== Chloroquine versus untreated: small extracellular vesicle proteome of human triple-negative breast cancer cells ==

Small extracellular vesicles were isolated from triple-negative breast cancer cells grown with or without chloroquine and compared by isobaric-tag proteomics. Chloroquine is a weak base that accumulates in lysosomes and raises their pH. This halts lysosomal degradation and the final step of autophagy, and it can divert endolysosomal cargo toward secretion.

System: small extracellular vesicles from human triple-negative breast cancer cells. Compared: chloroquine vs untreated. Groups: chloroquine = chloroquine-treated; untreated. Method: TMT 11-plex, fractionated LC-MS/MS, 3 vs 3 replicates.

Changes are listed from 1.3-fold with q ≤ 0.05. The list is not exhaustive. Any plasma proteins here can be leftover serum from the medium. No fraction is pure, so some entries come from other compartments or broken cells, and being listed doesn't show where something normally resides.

Of 6709 proteins tested, 231 were higher and 18 lower in “chloroquine” than in “untreated”.

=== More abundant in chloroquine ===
Symbol,Factor
PIWIL1,3.9×
TAX1BP1,3.1×
PMAIP1,2.9×
NCOA4,2.9×
NBR1,2.8×
GABARAPL2,2.6×
SLC38A2,2.6×
CALCOCO2,2.5×
AREG,2.3×
SERINC1,2.3×
LAPTM5,2.3×
ITM2B,2.2×
TNIP1,2.2×
TGFBR2,2.2×
GABARAP,2.2×
SGCE,2.2×
PLEKHB2,2.2×
APLP2,2.1×
CHIC2,2.1×
GINM1,2.1×
SERINC3,2×
IFNGR1,2×
RNF24,2×
COL12A1,2×
ARRDC3,2×
NDFIP1,2×
NRSN2,2×
TMEM59,2×
SLC38A1,2×
SQSTM1,2×
TMEM127,2×
VOPP1,2×
CALCOCO1,2×
MAP1LC3B2,2×
UGCG,1.9×
SLC7A11,1.9×
CCN1,1.9×
APP,1.9×
CLDN4,1.9×
LRP10,1.9×
MXRA8,1.9×
ADGRF5,1.9×
TIMP3,1.9×
SPINT2,1.9×
SERPINE1,1.9×
GDF15,1.8×
TNFRSF10B,1.8×
KCT2,1.8×
ITM2C,1.8×
TNFRSF21,1.8×
CCN2,1.8×
CCPG1,1.8×
RNF19A,1.8×
UBL3,1.8×
SLC37A2,1.8×
RNF149,1.8×
SPRY2,1.8×
MFAP3,1.8×
ANTXR1,1.8×
RHOB,1.8×
NDFIP2,1.8×
SLC39A1,1.8×
ANTXR2,1.7×
SLC6A6,1.7×
TSPAN14,1.7×
LRP12,1.7×
PCDHB11,1.7×
STX8,1.7×
BNIP3,1.7×
CSNK1G1,1.7×
GPRC5A,1.7×
BACE2,1.7×
THBS1,1.7×
CTDSP2,1.7×
JAK1,1.7×
HRH1,1.7×
ZDHHC9,1.7×
EPHA2,1.7×
BMP4,1.6×
F2RL1,1.6×
KCNN4,1.6×
SLC4A2,1.6×
GPRC5C,1.6×
F2R,1.6×
HGFAC,1.6×
QSOX1,1.6×
PLPP3,1.6×
SLC38A4,1.6×
FAT1,1.6×
LTBP1,1.6×
TMEM248,1.6×
CLU,1.6×
CRIM1,1.6×
LAPTM4A,1.6×
NRP1,1.6×
OSMR,1.6×
BMPR2,1.6×
IL6ST,1.6×
CD81,1.6×
AMIGO2,1.6×
SLC1A5,1.5×
SLC2A1,1.5×
SLC3A2,1.5×
ZDHHC20,1.5×
ACVR1,1.5×
MYL6B,1.5×
SNX17,1.5×
SDC4,1.5×
ATP10D,1.5×
MFGE8,1.5×
GAS6,1.5×
CLDND1,1.5×
LTBR,1.5×
ADAM19,1.5×
OCLN,1.5×
IL13RA1,1.5×
TSPAN4,1.5×
NOTCH1,1.5×
MILR1,1.5×
AXL,1.5×
PCDHGB1,1.5×
FGFR1,1.5×
TNFSF9,1.5×
SFT2D2,1.5×
XPR1,1.5×
LGALS8,1.5×
SGMS2,1.5×
NUS1,1.5×
TNC,1.5×
TMBIM1,1.5×
TNFRSF1A,1.5×
PNKD,1.5×
NOTCH2,1.5×
NRP2,1.5×
FZD6,1.5×
SLC5A3,1.5×
TNFRSF10A,1.5×
DAAM1,1.5×
DLGAP4,1.5×
SLC43A3,1.5×
SLC2A3,1.5×
CHST11,1.5×
MGRN1,1.5×
EVI2A,1.5×
F11R,1.4×
PXDN,1.4×
MMP14,1.4×
CD46,1.4×
UBTD1,1.4×
SLC12A2,1.4×
STX6,1.4×
JAG1,1.4×
HLA-E,1.4×
TIMP2,1.4×
TLR2,1.4×
SLC12A7,1.4×
CXADR,1.4×
PI4K2B,1.4×
PANX1,1.4×
STEAP3,1.4×
WLS,1.4×
TGFBR1,1.4×
SLC17A5,1.4×
MPZL1,1.4×
PRKAR1B,1.4×
PTPRS,1.4×
THBD,1.4×
SLC16A7,1.4×
CNNM3,1.4×
WWP2,1.4×
TMEM87A,1.4×
CSNK1G3,1.4×
LDLR,1.4×
TMEM192,1.4×
PMEPA1,1.4×
RAB7A,1.4×
KCNQ5,1.4×
TRIM4,1.4×
KEAP1,1.4×
RAB5A,1.4×
SLC7A1,1.4×
RAB5B,1.4×
SLC6A9,1.4×
INSR,1.4×
ATRN,1.4×
CYP1B1,1.4×
ZFYVE21,1.4×
SLC20A1,1.4×
YES1,1.4×
SCARB1,1.4×
SLC29A1,1.4×
SPRY1,1.4×
GOLGA7,1.4×
ABCD4,1.4×
PRSS23,1.4×
ITFG1,1.4×
LAMTOR1,1.4×
VAMP7,1.4×
YIPF3,1.3×
PRKAR1A,1.3×
ROBO4,1.3×
MTHFD2,1.3×
F3,1.3×
SLC39A14,1.3×
MET,1.3×
YIPF4,1.3×
HLA-A,1.3×
ESAM,1.3×
RFFL,1.3×
ADAM9,1.3×
SLC30A1,1.3×
USP33,1.3×
PTPRM,1.3×
AKAP11,1.3×
PLAU,1.3×
MFSD1,1.3×
RP2,1.3×
MYOF,1.3×
RALA,1.3×
VSTM2L,1.3×
RAB2B,1.3×
PTPRF,1.3×
SLC4A7,1.3×
NMNAT2,1.3×
CLCN6,1.3×
LSR,1.3×
KIDINS220,1.3×
DAGLB,1.3×
CEBPB,1.3×
ZDHHC13,1.3×
SPTLC1,1.3×

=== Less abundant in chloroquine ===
Symbol,Factor
SCPEP1,1.7×
CTSA,1.5×
CTSZ,1.5×
PPT1,1.5×
RAD54B,1.5×
DUT,1.4×
PLBD1,1.4×
TYMS,1.4×
RAD51AP1,1.4×
UBE2T,1.4×
ALDOC,1.4×
SLC38A10,1.4×
PRIM1,1.3×
CDC20,1.3×
FAM111B,1.3×
DTL,1.3×
NEK6,1.3×
FAM83D,1.3×

The most increased proteins include the ATG8-family members GABARAP and GABARAPL2 and the selective autophagy receptors TAX1BP1, NBR1, NCOA4 and CALCOCO2. Many endolysosomal transmembrane proteins such as ITM2B, APLP2, TMEM59 and the SERINCs also rise. Several lysosomal hydrolases (CTSA, CTSZ, PPT1, SCPEP1) are lower, and so, slightly, are proteins of DNA replication and the cell cycle such as TYMS, CDC20 and DTL.